Title: PP_1789 Hydrolase, haloacid dehalogenase-like family, Pseudomonas putida

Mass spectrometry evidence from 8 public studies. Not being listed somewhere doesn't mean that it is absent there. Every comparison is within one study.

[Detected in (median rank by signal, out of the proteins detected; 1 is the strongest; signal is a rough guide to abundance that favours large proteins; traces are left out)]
cultured cells — #1100 of 2000 (7 studies, 600 to 1700)

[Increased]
0.5 uM PQQ vs DMSO, start-phase culture — Pseudomonas putida KT2440 cells — 1.9× (n=4)
50 uM PQQ vs DMSO, start-phase culture — Pseudomonas putida KT2440 cells — 2.5× (n=4)

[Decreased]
isoprenol vs no isoprenol — Pseudomonas putida KT2440 strain HGL0640 cultured in M9 glucose medium — quantified only in 0640 no isoprenol (n=3)
acetate vs glucose as carbon source — Pseudomonas putida KT2440 wild-type strain cultures — quantified only in WT glucose (n=3)
24 h vs 8 h in deepwell plates — Pseudomonas putida KT2440 engineered strain 2595 — quantified only in deepwell 8 h (n=3)
48 h vs 8 h in deepwell plates — Pseudomonas putida KT2440 engineered strain 2595 — quantified only in deepwell 8 h (n=3)
24 h vs 8 h in tubes — Pseudomonas putida KT2440 engineered strain 2595 — 9× (n=3)
48 h vs 8 h in tubes — Pseudomonas putida KT2440 engineered strain 2595 — quantified only in tube 8 h (n=3)
CRISPRi PP_0813+PP_0814+PP_0815 vs control strain — Pseudomonas putida KT2440 CRISPRi strains engineered for isoprenol production — 1.9× (n=3)

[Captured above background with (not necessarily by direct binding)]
PQQ2 probe vs native PQQ — Pseudomonas putida KT2440 cells labeled in situ and enriched on streptavidin — 2.4× (n=4)
PQQ8 probe vs native PQQ — Pseudomonas putida KT2440 cells labeled in situ and enriched on streptavidin — 2.6× (n=4)
PQQ4 probe vs native PQQ — Pseudomonas putida KT2440 cells labeled in situ and enriched on streptavidin — 4.2× (n=4)